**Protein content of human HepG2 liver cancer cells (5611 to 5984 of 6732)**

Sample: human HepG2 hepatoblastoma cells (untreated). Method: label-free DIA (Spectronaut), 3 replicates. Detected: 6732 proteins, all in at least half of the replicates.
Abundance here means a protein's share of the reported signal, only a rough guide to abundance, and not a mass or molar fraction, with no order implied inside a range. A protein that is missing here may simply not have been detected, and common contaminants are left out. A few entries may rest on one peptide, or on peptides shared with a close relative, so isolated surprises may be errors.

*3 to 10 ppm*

| gene name | description |
| --- | --- |
| ABCA1 | Phospholipid-transporting ATPase ABCA1 |
| ABCC4 | ATP-binding cassette sub-family C member 4 |
| ABHD17B | Alpha/beta hydrolase domain-containing protein 17B |
| ABL1 | Tyrosine-protein kinase ABL1 |
| ABTB2 | Ankyrin repeat and BTB/POZ domain-containing protein 2 |
| ACD | Adrenocortical dysplasia protein homolog |
| ADCK1 | AarF domain-containing protein kinase 1 |
| AKT1 | RAC-alpha serine/threonine-protein kinase |
| ALAS1 | 5-aminolevulinate synthase, non-specific, mitochondrial |
| ALKBH4 | Alpha-ketoglutarate-dependent dioxygenase alkB homolog 4 |
| AMN1 | Protein AMN1 homolog |
| ANGEL1 | Protein angel homolog 1 |
| ANKH | Mineralization regulator ANKH |
| ANXA13 | Annexin A13 |
| APTX | Aprataxin |
| ARFGEF1 | Brefeldin A-inhibited guanine nucleotide-exchange protein 1 |
| ARHGEF12 | Rho guanine nucleotide exchange factor 12 |
| ARMH3 | Armadillo-like helical domain-containing protein 3 |
| ASB3 | Ankyrin repeat and SOCS box protein 3 |
| ATF7 | Cyclic AMP-dependent transcription factor ATF-7 |
| ATP6V0A2 | V-type proton ATPase 116 kDa subunit a 2 |
| ATP9A | Probable phospholipid-transporting ATPase IIA |
| ATXN3 | Ataxin-3 |
| B4GALT4 | Beta-1,4-galactosyltransferase 4 |
| BAG1 | BAG family molecular chaperone regulator 1 |
| BAG3 | BAG family molecular chaperone regulator 3 |
| BAP1 | Ubiquitin carboxyl-terminal hydrolase BAP1 |
| BBX | HMG box transcription factor BBX |
| BCL2L2 | Bcl-2-like protein 2 |
| BCR | Breakpoint cluster region protein |
| BICD2 | Protein bicaudal D homolog 2 |
| BLOC1S4 | Biogenesis of lysosome-related organelles complex 1 subunit 4 |
| BRD1 | Bromodomain-containing protein 1 |
| BRD9 | Bromodomain-containing protein 9 |
| BRPF1 | Peregrin |
| BST1 | ADP-ribosyl cyclase/cyclic ADP-ribose hydrolase 2 |
| C1orf122 | Uncharacterized protein C1orf122 |
| C2CD5 | C2 domain-containing protein 5 |
| CABLES1 | CDK5 and ABL1 enzyme substrate 1 |
| CACTIN | Splicing factor Cactin |
| CARD19 | Caspase recruitment domain-containing protein 19 |
| CCDC82 | Coiled-coil domain-containing protein 82 |
| CCDC9B | Coiled-coil domain-containing protein 9B |
| CCNT2 | Cyclin-T2 |
| CD109 | CD109 antigen |
| CD40 | Tumor necrosis factor receptor superfamily member 5 |
| CD58 | Lymphocyte function-associated antigen 3 |
| CDA | Cytidine deaminase |
| CENPF | Centromere protein F |
| CERS5 | Ceramide synthase 5 |
| CERS6 | Ceramide synthase 6 |
| CES3 | Carboxylesterase 3 |
| CFAP298 | Cilia- and flagella-associated protein 298 |
| CFAP410 | Cilia- and flagella-associated protein 410 |
| CGNL1 | Cingulin-like protein 1 |
| CHCHD7 | Coiled-coil-helix-coiled-coil-helix domain-containing protein 7 |
| CHD6 | Chromodomain-helicase-DNA-binding protein 6 |
| CHD7 | Chromodomain-helicase-DNA-binding protein 7 |
| CIDEB | Lipid transferase CIDEB |
| CLASRP | CLK4-associating serine/arginine rich protein |
| CLCN3 | H(+)/Cl(-) exchange transporter 3 |
| CLCN5 | H(+)/Cl(-) exchange transporter 5 |
| CLCN6 | H(+)/Cl(-) exchange transporter 6 |
| CLN3 | Battenin |
| CLSTN1 | Calsyntenin-1 |
| COA4 | Cytochrome c oxidase assembly factor 4 homolog, mitochondrial |
| COMMD2 | COMM domain-containing protein 2 |
| COMMD5 | COMM domain-containing protein 5 |
| COPRS | Coordinator of PRMT5 and differentiation stimulator |
| CRBN | Protein cereblon |
| CREG1 | Protein CREG1 |
| CREM | cAMP-responsive element modulator |
| CSNK1G2 | Casein kinase I isoform gamma-2 |
| CSRP2 | Cysteine and glycine-rich protein 2 |
| CXorf38 | Uncharacterized protein CXorf38 |
| DCP2 | m7GpppN-mRNA hydrolase |
| DCUN1D3 | DCN1-like protein 3 |
| DDO | D-aspartate oxidase |
| DDX28 | Probable ATP-dependent RNA helicase DDX28 |
| DDX31 | ATP-dependent DNA helicase DDX31 |
| DENND4A | C-myc promoter-binding protein |
| DENND4C | DENN domain-containing protein 4C |
| DGCR8 | Microprocessor complex subunit DGCR8 |
| DHDDS | Dehydrodolichyl diphosphate synthase complex subunit DHDDS |
| DHRS13 | Dehydrogenase/reductase SDR family member 13 |
| DHX57 | Putative ATP-dependent RNA helicase DHX57 |
| DIAPH2 | Protein diaphanous homolog 2 |
| DIS3L | DIS3-like exonuclease 1 |
| DIS3L2 | DIS3-like exonuclease 2 |
| DKK1 | Dickkopf-related protein 1 |
| DMGDH | Dimethylglycine dehydrogenase, mitochondrial |
| DNASE1L1 | Deoxyribonuclease-1-like 1 |
| DOCK5 | Dedicator of cytokinesis protein 5 |
| DOCK6 | Dedicator of cytokinesis protein 6 |
| DPH2 | 2-(3-amino-3-carboxypropyl)histidine synthase subunit 2 |
| DTNA | Dystrobrevin alpha |
| DUSP11 | RNA/RNP complex-1-interacting phosphatase |
| DUSP12 | Dual specificity protein phosphatase 12 |
| DXO | Decapping and exoribonuclease protein |
| EBAG9 | Receptor-binding cancer antigen expressed on SiSo cells |
| EIF2AK3 | Eukaryotic translation initiation factor 2-alpha kinase 3 |
| EIF4ENIF1 | Eukaryotic translation initiation factor 4E transporter |
| ELOVL7 | Very long chain fatty acid elongase 7 |
| EML2 | Echinoderm microtubule-associated protein-like 2 |
| ERCC1 | DNA excision repair protein ERCC-1 |
| ERCC5 | DNA excision repair protein ERCC-5 |
| ERCC8 | DNA excision repair protein ERCC-8 |
| ERF | ETS domain-containing transcription factor ERF |
| ESRRA | Steroid hormone receptor ERR1 |
| EXT1 | Exostosin-1 |
| EXT2 | Exostosin-2 |
| FAM185A | Protein FAM185A |
| FAM219A | Protein FAM219A |
| FAM3A | Protein FAM3A |
| FAM83H | Protein FAM83H |
| FAM98C | Protein FAM98C |
| FAS | Tumor necrosis factor receptor superfamily member 6 |
| FBLIM1 | Filamin-binding LIM protein 1 |
| FBXL20 | F-box/LRR-repeat protein 20 |
| FBXO21 | F-box only protein 21 |
| FGD4 | FYVE, RhoGEF and PH domain-containing protein 4 |
| FGL1 | Fibrinogen-like protein 1 |
| FNBP4 | Formin-binding protein 4 |
| FNTB | Protein farnesyltransferase subunit beta |
| FOXA1 | Hepatocyte nuclear factor 3-alpha |
| FOXP4 | Forkhead box protein P4 |
| FSAF1 | 40S small subunit processome assembly factor 1 |
| FTSJ1 | tRNA (cytidine(32)/guanosine(34)-2'-O)-methyltransferase |
| GABPB1 | GA-binding protein subunit beta-1 |
| GAN | Gigaxonin |
| GATAD1 | GATA zinc finger domain-containing protein 1 |
| GLS2 | Glutaminase liver isoform, mitochondrial |
| GNB1L | Guanine nucleotide-binding protein subunit beta-like protein 1 |
| GPATCH11 | G patch domain-containing protein 11 |
| GPC1 | Glypican-1 |
| GRAMD1A | Protein Aster-A |
| GRAMD2B | GRAM domain-containing protein 2B |
| GRN | Progranulin |
| HAL | Histidine ammonia-lyase |
| HAUS7 | HAUS augmin-like complex subunit 7 |
| HDDC2 | 5'-deoxynucleotidase HDDC2 |
| HERC1 | Probable E3 ubiquitin-protein ligase HERC1 |
| HIP1R | Huntingtin-interacting protein 1-related protein |
| HJURP | Holliday junction recognition protein |
| HMGXB4 | HMG domain-containing protein 4 |
| HPS6 | BLOC-2 complex member HPS6 |
| HSCB | Iron-sulfur cluster co-chaperone protein HscB |
| HSD11B2 | 11-beta-hydroxysteroid dehydrogenase type 2 |
| IFT25 | Intraflagellar transport protein 25 homolog |
| INPP5B | Type II inositol 1,4,5-trisphosphate 5-phosphatase |
| IPO13 | Importin-13 |
| IPO8 | Importin-8 |
| IRS1 | Insulin receptor substrate 1 |
| ITGB2 | Integrin beta-2 |
| ITSN1 | Intersectin-1 |
| JADE3 | Protein Jade-3 |
| KALRN | Kalirin |
| KBTBD6 | Kelch repeat and BTB domain-containing protein 6 |
| KCTD3 | BTB/POZ domain-containing protein KCTD3 |
| KDM4B | Lysine-specific demethylase 4B |
| KDM8 | Bifunctional peptidase and arginyl-hydroxylase JMJD5 |
| KHDC4 | KH homology domain-containing protein 4 |
| KIF14 | Kinesin-like protein KIF14 |
| KIFAP3 | Kinesin-associated protein 3 |
| KLHL14 | Kelch-like protein 14 |
| LENG1 | Leukocyte receptor cluster member 1 |
| LHFPL2 | LHFPL tetraspan subfamily member 2 protein |
| LIMK2 | LIM domain kinase 2 |
| LIPC | Hepatic triacylglycerol lipase |
| LIPT2 | Octanoyl-[acyl-carrier-protein]:protein N-octanoyltransferase LIPT2, mitochondrial |
| LRG1 | Leucine-rich alpha-2-glycoprotein |
| LRIF1 | Ligand-dependent nuclear receptor-interacting factor 1 |
| LTBR | Tumor necrosis factor receptor superfamily member 3 |
| LZTFL1 | Leucine zipper transcription factor-like protein 1 |
| MAN2C1 | Alpha-mannosidase 2C1 |
| MAP1LC3B2/MAP1LC3B | Microtubule-associated protein 1 light chain 3 beta 2 |
| MAP4K5 | Mitogen-activated protein kinase kinase kinase kinase 5 |
| MAPKAP1 | Target of rapamycin complex 2 subunit MAPKAP1 |
| MAPKAPK3 | MAP kinase-activated protein kinase 3 |
| MAPKAPK5 | MAP kinase-activated protein kinase 5 |
| MAU2 | MAU2 chromatid cohesion factor homolog |
| MAZ | Myc-associated zinc finger protein |
| MBP | Myelin basic protein |
| MCL1 | Induced myeloid leukemia cell differentiation protein Mcl-1 |
| MED12 | Mediator of RNA polymerase II transcription subunit 12 |
| MED13 | Mediator of RNA polymerase II transcription subunit 13 |
| MED19 | Mediator of RNA polymerase II transcription subunit 19 |
| MED31 | Mediator of RNA polymerase II transcription subunit 31 |
| MEMO1 | Protein MEMO1 |
| MEN1 | Menin |
| METTL2A | tRNA N(3)-cytidine methyltransferase METTL2A |
| MGAT5 | Alpha-1,6-mannosylglycoprotein 6-beta-N-acetylglucosaminyltransferase A |
| MICAL3 | [F-actin]-monooxygenase MICAL3 |
| MICALL1 | MICAL-like protein 1 |
| MIF4GD | MIF4G domain-containing protein |
| MOCS2 | Molybdopterin synthase catalytic subunit |
| MRTFB | Myocardin-related transcription factor B |
| MST1 | Hepatocyte growth factor-like protein |
| MTIF3 | Translation initiation factor IF-3, mitochondrial |
| MTMR12 | Myotubularin-related protein 12 |
| MTUS1 | Microtubule-associated tumor suppressor 1 |
| MVB12B | Multivesicular body subunit 12B |
| MYO5B | Unconventional myosin-Vb |
| MYOF | Myoferlin |
| NAA16 | N-alpha-acetyltransferase 16, NatA auxiliary subunit |
| NADK | NAD kinase |
| NCAPG | Condensin complex subunit 3 |
| NCOR2 | Nuclear receptor corepressor 2 |
| NDC80 | Kinetochore protein NDC80 homolog |
| NDUFAF6 | NADH dehydrogenase (ubiquinone) complex I, assembly factor 6 |
| NDUFV3 | NADH dehydrogenase [ubiquinone] flavoprotein 3, mitochondrial |
| NEDD1 | Protein NEDD1 |
| NEDD4L | E3 ubiquitin-protein ligase NEDD4-like |
| NEK3 | Serine/threonine-protein kinase Nek3 |
| NEO1 | Neogenin |
| NFRKB | Nuclear factor related to kappa-B-binding protein |
| NKIRAS2 | NF-kappa-B inhibitor-interacting Ras-like protein 2 |
| NR2F1 | COUP transcription factor 1 |
| NSD2 | Histone-lysine N-methyltransferase NSD2 |
| NUCKS1 | Nuclear ubiquitous casein and cyclin-dependent kinase substrate 1 |
| ORM2 | Alpha-1-acid glycoprotein 2 |
| OSBPL3 | Oxysterol-binding protein-related protein 3 |
| OSMR | Oncostatin-M-specific receptor subunit beta |
| PANK2 | Pantothenate kinase 2, mitochondrial |
| PAQR7 | Membrane progestin receptor alpha |
| PARP16 | Protein mono-ADP-ribosyltransferase PARP16 |
| PARP4 | Protein mono-ADP-ribosyltransferase PARP4 |
| PCMTD1 | Protein-L-isoaspartate O-methyltransferase domain-containing protein 1 |
| PDE3B | cGMP-inhibited 3',5'-cyclic phosphodiesterase 3B |
| PDE4DIP | Myomegalin |
| PDP1 | [Pyruvate dehydrogenase [acetyl-transferring]]-phosphatase 1, mitochondrial |
| PDSS1 | All trans-polyprenyl-diphosphate synthase PDSS1 |
| PDZD8 | PDZ domain-containing protein 8 |
| PEDS1 | Plasmanylethanolamine desaturase 1 |
| PEMT | Phosphatidylethanolamine N-methyltransferase |
| PIK3CB | Phosphatidylinositol 4,5-bisphosphate 3-kinase catalytic subunit beta isoform |
| PLA2G12B | Group XIIB secretory phospholipase A2-like protein |
| PLD2 | Phospholipase D2 |
| PLEKHF1 | Pleckstrin homology domain-containing family F member 1 |
| PLEKHO2 | Pleckstrin homology domain-containing family O member 2 |
| POLR1D | DNA-directed RNA polymerases I and III subunit RPAC2 |
| POM121C | Nuclear envelope pore membrane protein POM 121C |
| POP1 | Ribonucleases P/MRP protein subunit POP1 |
| PPP1R11 | E3 ubiquitin-protein ligase PPP1R11 |
| PPP3R1 | Calcineurin subunit B type 1 |
| PRDM2 | PR domain zinc finger protein 2 |
| PRRC2B | Protein PRRC2B |
| PSMB10 | Proteasome subunit beta type-10 |
| PTCD1 | Pentatricopeptide repeat-containing protein 1, mitochondrial |
| PTER | N-acetyltaurine hydrolase |
| PTPN3 | Tyrosine-protein phosphatase non-receptor type 3 |
| PTPN6 | Tyrosine-protein phosphatase non-receptor type 6 |
| PTPRG | Receptor-type tyrosine-protein phosphatase gamma |
| PTRH1 | Peptidyl-tRNA hydrolase |
| PYCR3 | Pyrroline-5-carboxylate reductase 3 |
| RABGEF1 | Rab5 GDP/GTP exchange factor |
| RAD1 | Cell cycle checkpoint protein RAD1 |
| RAD17 | Cell cycle checkpoint protein RAD17 |
| RAD54L2 | Helicase ARIP4 |
| RAD9A | Cell cycle checkpoint control protein RAD9A |
| RAF1 | RAF proto-oncogene serine/threonine-protein kinase |
| RASA2 | Ras GTPase-activating protein 2 |
| RBM15B | Putative RNA-binding protein 15B |
| RBM34 | RNA-binding protein 34 |
| REEP3 | Receptor expression-enhancing protein 3 |
| REPIN1 | DNA-binding protein REPIN1 |
| RFNG | Beta-1,3-N-acetylglucosaminyltransferase radical fringe |
| RHBDD3 | Rhomboid domain-containing protein 3 |
| RHBDF2 | Inactive rhomboid protein 2 |
| RIOK2 | Serine/threonine-protein kinase RIO2 |
| RMDN2 | Regulator of microtubule dynamics protein 2 |
| RNF7 | RING-box protein 2 |
| RPP14 | Ribonuclease P protein subunit p14 |
| RRAGC | Ras-related GTP-binding protein C |
| RWDD4 | RWD domain-containing protein 4 |
| SAC3D1 | SAC3 domain-containing protein 1 |
| SAMD9 | Sterile alpha motif domain-containing protein 9 |
| SAT2 | Thialysine N-epsilon-acetyltransferase |
| SBNO2 | Protein strawberry notch homolog 2 |
| SCYL3 | Protein-associating with the carboxyl-terminal domain of ezrin |
| SEC14L2 | SEC14-like protein 2 |
| SETX | Probable helicase senataxin |
| SH3BGRL3 | SH3 domain-binding glutamic acid-rich-like protein 3 |
| SH3D19 | SH3 domain-containing protein 19 |
| SHOC2 | Leucine-rich repeat protein SHOC-2 |
| SLC12A9 | Solute carrier family 12 member 9 |
| SLC20A1 | Sodium-dependent phosphate transporter 1 |
| SLC25A25 | Mitochondrial adenyl nucleotide antiporter SLC25A25 |
| SLC25A26 | Mitochondrial S-adenosylmethionine carrier protein |
| SLC25A52/SLC25A51 | Mitochondrial nicotinamide adenine dinucleotide transporter SLC25A52 |
| SLC29A3 | Equilibrative nucleoside transporter 3 |
| SLC2A8 | Solute carrier family 2, facilitated glucose transporter member 8 |
| SLC39A3 | Zinc transporter ZIP3 |
| SLC43A1 | Large neutral amino acids transporter small subunit 3 |
| SMAD1 | Mothers against decapentaplegic homolog 1 |
| SNTA1 | Alpha-1-syntrophin |
| SNX15 | Sorting nexin-15 |
| SNX30 | Sorting nexin-30 |
| SNX33 | Sorting nexin-33 |
| SOS1 | Son of sevenless homolog 1 |
| SPAG5 | Sperm-associated antigen 5 |
| SPECC1L | Cytospin-A |
| SPG11 | Spatacsin |
| SPINT1 | Kunitz-type protease inhibitor 1 |
| SPOCK2 | Testican-2 |
| SRXN1 | Sulfiredoxin-1 |
| ST3GAL6 | Type 2 lactosamine alpha-2,3-sialyltransferase |
| ST6GALNAC4 | Alpha-N-acetyl-neuraminyl-2,3-beta-galactosyl-1,3-N-acetyl-galactosaminide alpha-2,6-sialyltransferase |
| STARD3 | StAR-related lipid transfer protein 3 |
| STX3 | Syntaxin-3 |
| SUPT20H | Transcription factor SPT20 homolog |
| SUSD2 | Sushi domain-containing protein 2 |
| SYNRG | Synergin gamma |
| SZT2 | KICSTOR complex protein SZT2 |
| TAF1 | Transcription initiation factor TFIID subunit 1 |
| TASOR2 | Protein TASOR 2 |
| TBC1D7 | TBC1 domain family member 7 |
| TCEAL1 | Transcription elongation factor A protein-like 1 |
| TCF20 | Transcription factor 20 |
| TDRD3 | Tudor domain-containing protein 3 |
| TEX2 | Testis-expressed protein 2 |
| TFDP1 | Transcription factor Dp-1 |
| TLK2 | Serine/threonine-protein kinase tousled-like 2 |
| TMED8 | Protein TMED8 |
| TMEM168 | Transmembrane protein 168 |
| TMEM59 | Transmembrane protein 59 |
| TMUB2 | Transmembrane and ubiquitin-like domain-containing protein 2 |
| TNFRSF10A | Tumor necrosis factor receptor superfamily member 10A |
| TNFRSF10D | Tumor necrosis factor receptor superfamily member 10D |
| TNFRSF19 | Tumor necrosis factor receptor superfamily member 19 |
| TONSL | Tonsoku-like protein |
| TOR1B | Torsin-1B |
| TPRG1L | Tumor protein p63-regulated gene 1-like protein |
| TPRN | Taperin |
| TRIOBP | TRIO and F-actin-binding protein |
| TTC28 | Tetratricopeptide repeat protein 28 |
| TTC39B | Tetratricopeptide repeat protein 39B |
| TTC4 | Tetratricopeptide repeat protein 4 |
| TTC5 | Tetratricopeptide repeat protein 5 |
| TTI2 | TELO2-interacting protein 2 |
| TUT4 | Terminal uridylyltransferase 4 |
| TXNDC15 | Thioredoxin domain-containing protein 15 |
| TYSND1 | Peroxisomal leader peptide-processing protease |
| UBA7 | Ubiquitin-like modifier-activating enzyme 7 |
| UBE2A | Ubiquitin-conjugating enzyme E2 A |
| UBE2C | Ubiquitin-conjugating enzyme E2 C |
| UBE2G1 | Ubiquitin-conjugating enzyme E2 G1 |
| UBE2H | Ubiquitin-conjugating enzyme E2 H |
| UBXN6 | UBX domain-containing protein 6 |
| UPF3B | Regulator of nonsense transcripts 3B |
| USP28 | Ubiquitin carboxyl-terminal hydrolase 28 |
| VEZT | Vezatin |
| VLDLR | Very low-density lipoprotein receptor |
| VPS37A | Vacuolar protein sorting-associated protein 37A |
| VPS37B | Vacuolar protein sorting-associated protein 37B |
| VRK2 | Serine/threonine-protein kinase VRK2 |
| VWA1 | von Willebrand factor A domain-containing protein 1 |
| WDCP | WD repeat and coiled-coil-containing protein |
| WDR62 | WD repeat-containing protein 62 |
| WDR89 | WD repeat-containing protein 89 |
| XPR1 | Solute carrier family 53 member 1 |
| YEATS2 | YEATS domain-containing protein 2 |
| YJU2 | Splicing factor YJU2 |
| YOD1 | Ubiquitin thioesterase OTU1 |
| ZC3H4 | Zinc finger CCCH domain-containing protein 4 |
| ZC3H7A | Zinc finger CCCH domain-containing protein 7A |
| ZFYVE16 | Zinc finger FYVE domain-containing protein 16 |
| ZNF280D | Zinc finger protein 280D |
| ZNF318 | Zinc finger protein 318 |
| ZNF384 | Zinc finger protein 384 |
| ZNF609 | Zinc finger protein 609 |
| ZNF771 | Zinc finger protein 771 |
| ZPR1 | Zinc finger protein ZPR1 |
| ZWILCH | Protein zwilch homolog |